# Equus caballus protein kinase (cAMP-dependent, catalytic) inhibitor gamma (PKIG)

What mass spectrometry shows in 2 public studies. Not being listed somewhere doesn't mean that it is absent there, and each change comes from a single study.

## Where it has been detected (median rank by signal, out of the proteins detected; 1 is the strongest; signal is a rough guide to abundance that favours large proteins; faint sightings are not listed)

  left atrium; rank 2000 of 3500 (2 studies, 1100 to 2900)
  right atrium; rank 2900 of 4800 (1 study)
  left ventricle; rank 3100 of 4500 (1 study)
  right ventricle; rank 3200 of 4600 (1 study)